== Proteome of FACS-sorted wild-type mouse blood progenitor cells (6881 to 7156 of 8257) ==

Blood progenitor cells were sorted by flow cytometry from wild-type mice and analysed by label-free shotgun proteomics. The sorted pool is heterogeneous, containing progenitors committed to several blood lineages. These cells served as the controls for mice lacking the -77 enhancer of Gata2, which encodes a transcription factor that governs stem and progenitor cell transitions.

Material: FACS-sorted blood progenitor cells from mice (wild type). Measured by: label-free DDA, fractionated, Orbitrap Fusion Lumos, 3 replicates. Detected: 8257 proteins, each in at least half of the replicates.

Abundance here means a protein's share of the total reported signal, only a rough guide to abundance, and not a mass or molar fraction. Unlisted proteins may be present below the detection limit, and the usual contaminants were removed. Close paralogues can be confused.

{"rank": 6881, "gene": "Nat9", "share (ppm)": 2.4, "found in": "3/3"}
{"rank": 6882, "gene": "Dcaf15", "share (ppm)": 2.4, "found in": "3/3"}
{"rank": 6883, "gene": "Kctd3", "share (ppm)": 2.4, "found in": "3/3"}
{"rank": 6884, "gene": "Tspan6", "share (ppm)": 2.4, "found in": "3/3"}
{"rank": 6885, "gene": "Smcr8", "share (ppm)": 2.4, "found in": "3/3"}
{"rank": 6886, "gene": "N4bp2l2", "share (ppm)": 2.4, "found in": "3/3"}
{"rank": 6887, "gene": "Styx", "share (ppm)": 2.4, "found in": "3/3"}
{"rank": 6888, "gene": "Kmt2e", "share (ppm)": 2.4, "found in": "3/3"}
{"rank": 6889, "gene": "Dusp19", "share (ppm)": 2.4, "found in": "3/3"}
{"rank": 6890, "gene": "Ablim1", "share (ppm)": 2.4, "found in": "3/3"}
{"rank": 6891, "gene": "Esco1", "share (ppm)": 2.4, "found in": "3/3"}
{"rank": 6892, "gene": "Zfp111", "share (ppm)": 2.4, "found in": "3/3"}
{"rank": 6893, "gene": "Brpf3", "share (ppm)": 2.4, "found in": "3/3"}
{"rank": 6894, "gene": "Slc1a4", "share (ppm)": 2.4, "found in": "3/3"}
{"rank": 6895, "gene": "Abca7", "share (ppm)": 2.4, "found in": "3/3"}
{"rank": 6896, "gene": "Trim13", "share (ppm)": 2.4, "found in": "3/3"}
{"rank": 6897, "gene": "Rev3l", "share (ppm)": 2.4, "found in": "3/3"}
{"rank": 6898, "gene": "Kif21a", "share (ppm)": 2.4, "found in": "3/3"}
{"rank": 6899, "gene": "Gpc3", "share (ppm)": 2.4, "found in": "3/3"}
{"rank": 6900, "gene": "Pnpla8", "share (ppm)": 2.3, "found in": "3/3"}
{"rank": 6901, "gene": "Znf710", "share (ppm)": 2.3, "found in": "3/3"}
{"rank": 6902, "gene": "Twsg1", "share (ppm)": 2.3, "found in": "3/3"}
{"rank": 6903, "gene": "Sppl2b", "share (ppm)": 2.3, "found in": "3/3"}
{"rank": 6904, "gene": "Selenoi", "share (ppm)": 2.3, "found in": "3/3"}
{"rank": 6905, "gene": "Rnf34", "share (ppm)": 2.3, "found in": "3/3"}
{"rank": 6906, "gene": "Def8", "share (ppm)": 2.3, "found in": "3/3"}
{"rank": 6907, "gene": "B3galt6", "share (ppm)": 2.3, "found in": "3/3"}
{"rank": 6908, "gene": "Cbx2", "share (ppm)": 2.3, "found in": "3/3"}
{"rank": 6909, "gene": "Ptprs", "share (ppm)": 2.3, "found in": "3/3"}
{"rank": 6910, "gene": "Pkn3", "share (ppm)": 2.3, "found in": "3/3"}
{"rank": 6911, "gene": "Mea1", "share (ppm)": 2.3, "found in": "3/3"}
{"rank": 6912, "gene": "Tgfbr2", "share (ppm)": 2.3, "found in": "3/3"}
{"rank": 6913, "gene": "Bicral", "share (ppm)": 2.3, "found in": "3/3"}
{"rank": 6914, "gene": "Zfp955a", "share (ppm)": 2.3, "found in": "3/3"}
{"rank": 6915, "gene": "Gnb4", "share (ppm)": 2.3, "found in": "3/3"}
{"rank": 6916, "gene": "Haghl", "share (ppm)": 2.3, "found in": "3/3"}
{"rank": 6917, "gene": "Nbea", "share (ppm)": 2.3, "found in": "3/3"}
{"rank": 6918, "gene": "Tstd3", "share (ppm)": 2.3, "found in": "3/3"}
{"rank": 6919, "gene": "Mtfr1", "share (ppm)": 2.3, "found in": "3/3"}
{"rank": 6920, "gene": "Stard10", "share (ppm)": 2.3, "found in": "3/3"}
{"rank": 6921, "gene": "Rbms2", "share (ppm)": 2.3, "found in": "3/3"}
{"rank": 6922, "gene": "Gm7694", "share (ppm)": 2.3, "found in": "3/3"}
{"rank": 6923, "gene": "Lrrc42", "share (ppm)": 2.3, "found in": "3/3"}
{"rank": 6924, "gene": "Clec2d", "share (ppm)": 2.3, "found in": "3/3"}
{"rank": 6925, "gene": "Rspry1", "share (ppm)": 2.3, "found in": "3/3"}
{"rank": 6926, "gene": "Trak1", "share (ppm)": 2.3, "found in": "3/3"}
{"rank": 6927, "gene": "Slc31a1", "share (ppm)": 2.3, "found in": "3/3"}
{"rank": 6928, "gene": "Pf4", "share (ppm)": 2.3, "found in": "3/3"}
{"rank": 6929, "gene": "Dmxl2", "share (ppm)": 2.3, "found in": "3/3"}
{"rank": 6930, "gene": "Bsn", "share (ppm)": 2.3, "found in": "3/3"}
{"rank": 6931, "gene": "Gna12", "share (ppm)": 2.3, "found in": "3/3"}
{"rank": 6932, "gene": "Shpk", "share (ppm)": 2.3, "found in": "3/3"}
{"rank": 6933, "gene": "Samtor", "share (ppm)": 2.3, "found in": "3/3"}
{"rank": 6934, "gene": "Samd9l", "share (ppm)": 2.3, "found in": "3/3"}
{"rank": 6935, "gene": "Micall1", "share (ppm)": 2.3, "found in": "3/3"}
{"rank": 6936, "gene": "Maf1", "share (ppm)": 2.2, "found in": "3/3"}
{"rank": 6937, "gene": "Gtf3c6", "share (ppm)": 2.2, "found in": "3/3"}
{"rank": 6938, "gene": "Actmap", "share (ppm)": 2.2, "found in": "3/3"}
{"rank": 6939, "gene": "Rnf166", "share (ppm)": 2.2, "found in": "3/3"}
{"rank": 6940, "gene": "Pdss1", "share (ppm)": 2.2, "found in": "3/3"}
{"rank": 6941, "gene": "Nek3", "share (ppm)": 2.2, "found in": "3/3"}
{"rank": 6942, "gene": "Wdfy1", "share (ppm)": 2.2, "found in": "3/3"}
{"rank": 6943, "gene": "Nckap5l", "share (ppm)": 2.2, "found in": "3/3"}
{"rank": 6944, "gene": "Fnip1", "share (ppm)": 2.2, "found in": "3/3"}
{"rank": 6945, "gene": "Selenok", "share (ppm)": 2.2, "found in": "2/3"}
{"rank": 6946, "gene": "Brms1l", "share (ppm)": 2.2, "found in": "3/3"}
{"rank": 6947, "gene": "Retsat", "share (ppm)": 2.2, "found in": "3/3"}
{"rank": 6948, "gene": "Zfp747l1", "share (ppm)": 2.2, "found in": "3/3"}
{"rank": 6949, "gene": "Birc2", "share (ppm)": 2.2, "found in": "3/3"}
{"rank": 6950, "gene": "Lst1", "share (ppm)": 2.2, "found in": "3/3"}
{"rank": 6951, "gene": "Ankrd40", "share (ppm)": 2.2, "found in": "3/3"}
{"rank": 6952, "gene": "P2rx4", "share (ppm)": 2.2, "found in": "3/3"}
{"rank": 6953, "gene": "Hint3", "share (ppm)": 2.2, "found in": "3/3"}
{"rank": 6954, "gene": "Ccp110", "share (ppm)": 2.2, "found in": "3/3"}
{"rank": 6955, "gene": "Rab27b", "share (ppm)": 2.2, "found in": "3/3"}
{"rank": 6956, "gene": "Znf445", "share (ppm)": 2.2, "found in": "3/3"}
{"rank": 6957, "gene": "Mthfsd", "share (ppm)": 2.2, "found in": "3/3"}
{"rank": 6958, "gene": "Sergef", "share (ppm)": 2.2, "found in": "3/3"}
{"rank": 6959, "gene": "Sorbs1", "share (ppm)": 2.2, "found in": "3/3"}
{"rank": 6960, "gene": "Plekhm2", "share (ppm)": 2.2, "found in": "3/3"}
{"rank": 6961, "gene": "St7", "share (ppm)": 2.2, "found in": "3/3"}
{"rank": 6962, "gene": "Ikbip", "share (ppm)": 2.2, "found in": "3/3"}
{"rank": 6963, "gene": "Tcp11l2", "share (ppm)": 2.2, "found in": "3/3"}
{"rank": 6964, "gene": "Siae", "share (ppm)": 2.2, "found in": "3/3"}
{"rank": 6965, "gene": "S100a4", "share (ppm)": 2.2, "found in": "3/3"}
{"rank": 6966, "gene": "Mrs2", "share (ppm)": 2.2, "found in": "3/3"}
{"rank": 6967, "gene": "Cep57l1", "share (ppm)": 2.2, "found in": "3/3"}
{"rank": 6968, "gene": "Poc1b", "share (ppm)": 2.2, "found in": "3/3"}
{"rank": 6969, "gene": "Mtif3", "share (ppm)": 2.2, "found in": "3/3"}
{"rank": 6970, "gene": "Ndrg2", "share (ppm)": 2.2, "found in": "3/3"}
{"rank": 6971, "gene": "Afg2b", "share (ppm)": 2.2, "found in": "3/3"}
{"rank": 6972, "gene": "Azi2", "share (ppm)": 2.2, "found in": "3/3"}
{"rank": 6973, "gene": "Fam53c", "share (ppm)": 2.2, "found in": "3/3"}
{"rank": 6974, "gene": "Slc12a4", "share (ppm)": 2.2, "found in": "3/3"}
{"rank": 6975, "gene": "Mcemp1", "share (ppm)": 2.2, "found in": "3/3"}
{"rank": 6976, "gene": "Tgfbi", "share (ppm)": 2.2, "found in": "3/3"}
{"rank": 6977, "gene": "Ndst1", "share (ppm)": 2.2, "found in": "3/3"}
{"rank": 6978, "gene": "Kank2", "share (ppm)": 2.2, "found in": "3/3"}
{"rank": 6979, "gene": "Plaur", "share (ppm)": 2.2, "found in": "3/3"}
{"rank": 6980, "gene": "Dmac1", "share (ppm)": 2.2, "found in": "3/3"}
{"rank": 6981, "gene": "Gnb1l", "share (ppm)": 2.2, "found in": "3/3"}
{"rank": 6982, "gene": "Urgcp", "share (ppm)": 2.2, "found in": "3/3"}
{"rank": 6983, "gene": "Cd200r1", "share (ppm)": 2.2, "found in": "3/3"}
{"rank": 6984, "gene": "Cap2", "share (ppm)": 2.2, "found in": "2/3"}
{"rank": 6985, "gene": "Tmem230", "share (ppm)": 2.2, "found in": "2/3"}
{"rank": 6986, "gene": "Mthfr", "share (ppm)": 2.2, "found in": "3/3"}
{"rank": 6987, "gene": "Fam222b", "share (ppm)": 2.2, "found in": "3/3"}
{"rank": 6988, "gene": "Setdb2", "share (ppm)": 2.2, "found in": "3/3"}
{"rank": 6989, "gene": "Nfil3", "share (ppm)": 2.2, "found in": "3/3"}
{"rank": 6990, "gene": "Map3k6", "share (ppm)": 2.2, "found in": "3/3"}
{"rank": 6991, "gene": "Taf1d", "share (ppm)": 2.1, "found in": "3/3"}
{"rank": 6992, "gene": "Peli1", "share (ppm)": 2.1, "found in": "3/3"}
{"rank": 6993, "gene": "Cdk8", "share (ppm)": 2.1, "found in": "3/3"}
{"rank": 6994, "gene": "Hmgxb3", "share (ppm)": 2.1, "found in": "3/3"}
{"rank": 6995, "gene": "Oip5", "share (ppm)": 2.1, "found in": "3/3"}
{"rank": 6996, "gene": "Jmjd8", "share (ppm)": 2.1, "found in": "3/3"}
{"rank": 6997, "gene": "Ramp1", "share (ppm)": 2.1, "found in": "3/3"}
{"rank": 6998, "gene": "Olr1", "share (ppm)": 2.1, "found in": "3/3"}
{"rank": 6999, "gene": "Ctif", "share (ppm)": 2.1, "found in": "3/3"}
{"rank": 7000, "gene": "Il6ra", "share (ppm)": 2.1, "found in": "3/3"}
{"rank": 7001, "gene": "Zfp958", "share (ppm)": 2.1, "found in": "3/3"}
{"rank": 7002, "gene": "Tmem128", "share (ppm)": 2.1, "found in": "3/3"}
{"rank": 7003, "gene": "Znf276", "share (ppm)": 2.1, "found in": "3/3"}
{"rank": 7004, "gene": "Acbd5", "share (ppm)": 2.1, "found in": "3/3"}
{"rank": 7005, "gene": "Stk38l", "share (ppm)": 2.1, "found in": "3/3"}
{"rank": 7006, "gene": "Gramd1a", "share (ppm)": 2.1, "found in": "3/3"}
{"rank": 7007, "gene": "Coa8", "share (ppm)": 2.1, "found in": "3/3"}
{"rank": 7008, "gene": "Hs2st1", "share (ppm)": 2.1, "found in": "3/3"}
{"rank": 7009, "gene": "Rgn", "share (ppm)": 2.1, "found in": "3/3"}
{"rank": 7010, "gene": "Dennd1c", "share (ppm)": 2.1, "found in": "3/3"}
{"rank": 7011, "gene": "Xylb", "share (ppm)": 2.1, "found in": "3/3"}
{"rank": 7012, "gene": "Msrb3", "share (ppm)": 2.1, "found in": "3/3"}
{"rank": 7013, "gene": "Emc6", "share (ppm)": 2.1, "found in": "3/3"}
{"rank": 7014, "gene": "Noct", "share (ppm)": 2.1, "found in": "3/3"}
{"rank": 7015, "gene": "Ccdc91", "share (ppm)": 2.1, "found in": "3/3"}
{"rank": 7016, "gene": "Tfpt", "share (ppm)": 2.1, "found in": "3/3"}
{"rank": 7017, "gene": "Pde5a", "share (ppm)": 2.1, "found in": "3/3"}
{"rank": 7018, "gene": "Eppk1", "share (ppm)": 2.1, "found in": "2/3"}
{"rank": 7019, "gene": "Fam169a", "share (ppm)": 2.1, "found in": "3/3"}
{"rank": 7020, "gene": "S100a1", "share (ppm)": 2.1, "found in": "3/3"}
{"rank": 7021, "gene": "Myo19", "share (ppm)": 2.1, "found in": "3/3"}
{"rank": 7022, "gene": "Mknk2", "share (ppm)": 2.1, "found in": "3/3"}
{"rank": 7023, "gene": "Fam234a", "share (ppm)": 2.1, "found in": "3/3"}
{"rank": 7024, "gene": "Ggact", "share (ppm)": 2.1, "found in": "3/3"}
{"rank": 7025, "gene": "Pnp2", "share (ppm)": 2.1, "found in": "3/3"}
{"rank": 7026, "gene": "Mettl21A", "share (ppm)": 2.1, "found in": "3/3"}
{"rank": 7027, "gene": "Fkbpl", "share (ppm)": 2.1, "found in": "3/3"}
{"rank": 7028, "gene": "Bcl9l", "share (ppm)": 2.1, "found in": "3/3"}
{"rank": 7029, "gene": "Rad51b", "share (ppm)": 2, "found in": "3/3"}
{"rank": 7030, "gene": "Lmbrd1", "share (ppm)": 2, "found in": "3/3"}
{"rank": 7031, "gene": "Ly86", "share (ppm)": 2, "found in": "3/3"}
{"rank": 7032, "gene": "Lnx2", "share (ppm)": 2, "found in": "3/3"}
{"rank": 7033, "gene": "Ankrd50", "share (ppm)": 2, "found in": "3/3"}
{"rank": 7034, "gene": "Sytl4", "share (ppm)": 2, "found in": "3/3"}
{"rank": 7035, "gene": "Clec16a", "share (ppm)": 2, "found in": "3/3"}
{"rank": 7036, "gene": "Gpn2", "share (ppm)": 2, "found in": "3/3"}
{"rank": 7037, "gene": "Rev1", "share (ppm)": 2, "found in": "3/3"}
{"rank": 7038, "gene": "Abcb6", "share (ppm)": 2, "found in": "3/3"}
{"rank": 7039, "gene": "Lpxn", "share (ppm)": 2, "found in": "3/3"}
{"rank": 7040, "gene": "Phospho2", "share (ppm)": 2, "found in": "3/3"}
{"rank": 7041, "gene": "Jup", "share (ppm)": 2, "found in": "3/3"}
{"rank": 7042, "gene": "Zscan22", "share (ppm)": 2, "found in": "3/3"}
{"rank": 7043, "gene": "Pign", "share (ppm)": 2, "found in": "3/3"}
{"rank": 7044, "gene": "TMEM229B", "share (ppm)": 2, "found in": "3/3"}
{"rank": 7045, "gene": "Dipk1a", "share (ppm)": 2, "found in": "3/3"}
{"rank": 7046, "gene": "Zkscan8", "share (ppm)": 2, "found in": "3/3"}
{"rank": 7047, "gene": "Cep89", "share (ppm)": 2, "found in": "3/3"}
{"rank": 7048, "gene": "Tbc1d20", "share (ppm)": 2, "found in": "3/3"}
{"rank": 7049, "gene": "Fam120b", "share (ppm)": 2, "found in": "3/3"}
{"rank": 7050, "gene": "Podxl", "share (ppm)": 2, "found in": "3/3"}
{"rank": 7051, "gene": "Tmco6", "share (ppm)": 2, "found in": "3/3"}
{"rank": 7052, "gene": "Itsn1", "share (ppm)": 2, "found in": "3/3"}
{"rank": 7053, "gene": "Fam8a1", "share (ppm)": 2, "found in": "3/3"}
{"rank": 7054, "gene": "Cnst", "share (ppm)": 2, "found in": "3/3"}
{"rank": 7055, "gene": "Hace1", "share (ppm)": 2, "found in": "3/3"}
{"rank": 7056, "gene": "Cep20", "share (ppm)": 2, "found in": "3/3"}
{"rank": 7057, "gene": "Pank3", "share (ppm)": 2, "found in": "3/3"}
{"rank": 7058, "gene": "Vma21", "share (ppm)": 2, "found in": "3/3"}
{"rank": 7059, "gene": "Pttg1", "share (ppm)": 2, "found in": "3/3"}
{"rank": 7060, "gene": "Smim20", "share (ppm)": 2, "found in": "3/3"}
{"rank": 7061, "gene": "Tmem97", "share (ppm)": 2, "found in": "3/3"}
{"rank": 7062, "gene": "Pagr1a", "share (ppm)": 2, "found in": "3/3"}
{"rank": 7063, "gene": "Srebf1", "share (ppm)": 2, "found in": "3/3"}
{"rank": 7064, "gene": "Crybg3", "share (ppm)": 2, "found in": "3/3"}
{"rank": 7065, "gene": "S100pbp", "share (ppm)": 2, "found in": "3/3"}
{"rank": 7066, "gene": "Rab23", "share (ppm)": 2, "found in": "3/3"}
{"rank": 7067, "gene": "Kct2", "share (ppm)": 2, "found in": "3/3"}
{"rank": 7068, "gene": "Ankrd26", "share (ppm)": 2, "found in": "3/3"}
{"rank": 7069, "gene": "Gm45062", "share (ppm)": 2, "found in": "3/3"}
{"rank": 7070, "gene": "Phldb1", "share (ppm)": 2, "found in": "3/3"}
{"rank": 7071, "gene": "Phc3", "share (ppm)": 2, "found in": "3/3"}
{"rank": 7072, "gene": "Alyref2", "share (ppm)": 2, "found in": "3/3"}
{"rank": 7073, "gene": "Glce", "share (ppm)": 2, "found in": "3/3"}
{"rank": 7074, "gene": "Znf746", "share (ppm)": 2, "found in": "3/3"}
{"rank": 7075, "gene": "Gorab", "share (ppm)": 2, "found in": "3/3"}
{"rank": 7076, "gene": "Wdr13", "share (ppm)": 2, "found in": "3/3"}
{"rank": 7077, "gene": "Spns1", "share (ppm)": 1.9, "found in": "3/3"}
{"rank": 7078, "gene": "Arxes2/Arxes1", "share (ppm)": 1.9, "found in": "3/3"}
{"rank": 7079, "gene": "Pstk", "share (ppm)": 1.9, "found in": "3/3"}
{"rank": 7080, "gene": "Tmbim6", "share (ppm)": 1.9, "found in": "3/3"}
{"rank": 7081, "gene": "Fam177a1", "share (ppm)": 1.9, "found in": "3/3"}
{"rank": 7082, "gene": "Ubald1", "share (ppm)": 1.9, "found in": "3/3"}
{"rank": 7083, "gene": "Fry", "share (ppm)": 1.9, "found in": "3/3"}
{"rank": 7084, "gene": "Slx4", "share (ppm)": 1.9, "found in": "3/3"}
{"rank": 7085, "gene": "Mmachc", "share (ppm)": 1.9, "found in": "3/3"}
{"rank": 7086, "gene": "Ogg1", "share (ppm)": 1.9, "found in": "3/3"}
{"rank": 7087, "gene": "Gramd1b", "share (ppm)": 1.9, "found in": "3/3"}
{"rank": 7088, "gene": "Ccdc66", "share (ppm)": 1.9, "found in": "3/3"}
{"rank": 7089, "gene": "C1qtnf3", "share (ppm)": 1.9, "found in": "3/3"}
{"rank": 7090, "gene": "Ift25", "share (ppm)": 1.9, "found in": "3/3"}
{"rank": 7091, "gene": "Xaf1", "share (ppm)": 1.9, "found in": "3/3"}
{"rank": 7092, "gene": "Rtkn2", "share (ppm)": 1.9, "found in": "3/3"}
{"rank": 7093, "gene": "Cluap1", "share (ppm)": 1.9, "found in": "3/3"}
{"rank": 7094, "gene": "Tbc1d24", "share (ppm)": 1.9, "found in": "3/3"}
{"rank": 7095, "gene": "Cd1d1", "share (ppm)": 1.9, "found in": "3/3"}
{"rank": 7096, "gene": "Zbed6", "share (ppm)": 1.9, "found in": "3/3"}
{"rank": 7097, "gene": "Lpcat4", "share (ppm)": 1.9, "found in": "3/3"}
{"rank": 7098, "gene": "Alg13", "share (ppm)": 1.9, "found in": "3/3"}
{"rank": 7099, "gene": "Itm2c", "share (ppm)": 1.9, "found in": "3/3"}
{"rank": 7100, "gene": "Grap2", "share (ppm)": 1.9, "found in": "3/3"}
{"rank": 7101, "gene": "Ube3d", "share (ppm)": 1.9, "found in": "3/3"}
{"rank": 7102, "gene": "Klhl5", "share (ppm)": 1.9, "found in": "3/3"}
{"rank": 7103, "gene": "Xylt1", "share (ppm)": 1.9, "found in": "3/3"}
{"rank": 7104, "gene": "Cpeb4", "share (ppm)": 1.9, "found in": "3/3"}
{"rank": 7105, "gene": "Tpgs1", "share (ppm)": 1.9, "found in": "3/3"}
{"rank": 7106, "gene": "Epb41l5", "share (ppm)": 1.9, "found in": "3/3"}
{"rank": 7107, "gene": "Galc", "share (ppm)": 1.9, "found in": "3/3"}
{"rank": 7108, "gene": "Fancl", "share (ppm)": 1.9, "found in": "3/3"}
{"rank": 7109, "gene": "Ube2q2", "share (ppm)": 1.9, "found in": "3/3"}
{"rank": 7110, "gene": "Ptk2", "share (ppm)": 1.9, "found in": "3/3"}
{"rank": 7111, "gene": "Gpbp1l1", "share (ppm)": 1.9, "found in": "3/3"}
{"rank": 7112, "gene": "Dmac2l", "share (ppm)": 1.9, "found in": "3/3"}
{"rank": 7113, "gene": "Phlpp2", "share (ppm)": 1.9, "found in": "3/3"}
{"rank": 7114, "gene": "Pex12", "share (ppm)": 1.9, "found in": "3/3"}
{"rank": 7115, "gene": "Glt8d1", "share (ppm)": 1.9, "found in": "3/3"}
{"rank": 7116, "gene": "Plscr3", "share (ppm)": 1.9, "found in": "3/3"}
{"rank": 7117, "gene": "Cd151", "share (ppm)": 1.9, "found in": "3/3"}
{"rank": 7118, "gene": "Atxn1l", "share (ppm)": 1.9, "found in": "3/3"}
{"rank": 7119, "gene": "Tjp1", "share (ppm)": 1.9, "found in": "3/3"}
{"rank": 7120, "gene": "Mapk13", "share (ppm)": 1.9, "found in": "2/3"}
{"rank": 7121, "gene": "Xpr1", "share (ppm)": 1.9, "found in": "3/3"}
{"rank": 7122, "gene": "Zfp64", "share (ppm)": 1.9, "found in": "3/3"}
{"rank": 7123, "gene": "Armc7", "share (ppm)": 1.8, "found in": "3/3"}
{"rank": 7124, "gene": "Rnase6", "share (ppm)": 1.8, "found in": "3/3"}
{"rank": 7125, "gene": "Trim16", "share (ppm)": 1.8, "found in": "3/3"}
{"rank": 7126, "gene": "Mrnip", "share (ppm)": 1.8, "found in": "3/3"}
{"rank": 7127, "gene": "Itga1", "share (ppm)": 1.8, "found in": "3/3"}
{"rank": 7128, "gene": "Gvin4", "share (ppm)": 1.8, "found in": "3/3"}
{"rank": 7129, "gene": "Ighg2b", "share (ppm)": 1.8, "found in": "3/3"}
{"rank": 7130, "gene": "Tab3", "share (ppm)": 1.8, "found in": "3/3"}
{"rank": 7131, "gene": "Zfp397", "share (ppm)": 1.8, "found in": "3/3"}
{"rank": 7132, "gene": "Retreg3", "share (ppm)": 1.8, "found in": "3/3"}
{"rank": 7133, "gene": "Pomt1", "share (ppm)": 1.8, "found in": "3/3"}
{"rank": 7134, "gene": "Clk4", "share (ppm)": 1.8, "found in": "3/3"}
{"rank": 7135, "gene": "Gpr108", "share (ppm)": 1.8, "found in": "3/3"}
{"rank": 7136, "gene": "Gria3", "share (ppm)": 1.8, "found in": "3/3"}
{"rank": 7137, "gene": "Slc25a32", "share (ppm)": 1.8, "found in": "3/3"}
{"rank": 7138, "gene": "Lyrm2", "share (ppm)": 1.8, "found in": "3/3"}
{"rank": 7139, "gene": "Phyh", "share (ppm)": 1.8, "found in": "3/3"}
{"rank": 7140, "gene": "Lrif1", "share (ppm)": 1.8, "found in": "3/3"}
{"rank": 7141, "gene": "Sox4", "share (ppm)": 1.8, "found in": "3/3"}
{"rank": 7142, "gene": "Bpgm", "share (ppm)": 1.8, "found in": "3/3"}
{"rank": 7143, "gene": "Ptdss2", "share (ppm)": 1.8, "found in": "3/3"}
{"rank": 7144, "gene": "Dcaf6", "share (ppm)": 1.8, "found in": "3/3"}
{"rank": 7145, "gene": "Tm2d3", "share (ppm)": 1.8, "found in": "3/3"}
{"rank": 7146, "gene": "Ttl", "share (ppm)": 1.8, "found in": "3/3"}
{"rank": 7147, "gene": "Hic2", "share (ppm)": 1.8, "found in": "3/3"}
{"rank": 7148, "gene": "Atg4a", "share (ppm)": 1.8, "found in": "3/3"}
{"rank": 7149, "gene": "Dpagt1", "share (ppm)": 1.8, "found in": "3/3"}
{"rank": 7150, "gene": "Laptm5", "share (ppm)": 1.8, "found in": "3/3"}
{"rank": 7151, "gene": "Coprs", "share (ppm)": 1.8, "found in": "3/3"}
{"rank": 7152, "gene": "Pla2g6", "share (ppm)": 1.8, "found in": "3/3"}
{"rank": 7153, "gene": "Ddb2", "share (ppm)": 1.8, "found in": "3/3"}
{"rank": 7154, "gene": "Afap1", "share (ppm)": 1.8, "found in": "3/3"}
{"rank": 7155, "gene": "Traf3ip1", "share (ppm)": 1.8, "found in": "3/3"}
{"rank": 7156, "gene": "LOC72520", "share (ppm)": 1.8, "found in": "3/3"}